## FLAG-NCK1 binding partners in human HKE3 colorectal cancer cells

The adapter protein NCK1 was FLAG-tagged, expressed in HKE3 cells and pulled down with anti-FLAG beads, and the co-purifying proteins were compared with an empty-vector control. HKE3 was derived from the HCT116 colorectal cancer line and expresses much lower, non-transforming levels of mutant KRAS G13D. NCK1 uses its SH2 domain to bind phosphotyrosine sites on activated receptors and its SH3 domains to recruit cytoskeletal and signalling effectors.

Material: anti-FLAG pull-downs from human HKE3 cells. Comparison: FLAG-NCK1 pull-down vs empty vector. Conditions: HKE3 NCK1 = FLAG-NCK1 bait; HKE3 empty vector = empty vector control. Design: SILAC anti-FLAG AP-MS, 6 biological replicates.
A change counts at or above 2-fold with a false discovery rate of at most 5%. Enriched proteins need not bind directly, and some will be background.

Of 347 proteins tested, 7 were enriched.

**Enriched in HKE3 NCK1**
symbol,fold_change,replicates_agreeing,q
NCK2,23-fold,6/6,2e-06
NCK1,15-fold,6/6,9e-08
GIT1,6.2-fold,6/6,5e-06
GIT2,5.5-fold,6/6,0.002
ARHGEF7,3.4-fold,6/6,0.0003
HSPB1,2.4-fold,4/4,0.004
PRDX2,2.2-fold,5/5,0.0001

Besides the bait, the enriched proteins include its paralogue NCK2 and the GIT1, GIT2 and ARHGEF7 (beta-PIX) proteins, which together form the PIX–GIT scaffold that NCK adapters link to actin-regulating kinases at focal adhesions. NCK2 could co-purify by heterodimerising with the bait or by sharing a binding partner with it. The six replicates per group are three biological replicates, each analysed twice by MS, so they are not six independent samples.